Title: SM 20:1;O2/16:0

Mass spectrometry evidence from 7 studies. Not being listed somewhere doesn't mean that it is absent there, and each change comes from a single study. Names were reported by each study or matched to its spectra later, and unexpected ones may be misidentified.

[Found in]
left ventricle (Homo sapiens) | 2 studies
right ventricle (Ovis aries) | 2 studies
liver (Mus musculus) | 1 study
bone marrow-derived macrophages (Mus musculus) | 1 study

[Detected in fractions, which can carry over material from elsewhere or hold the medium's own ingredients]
skeletal muscle, mitochondria (Mus musculus) | 1 study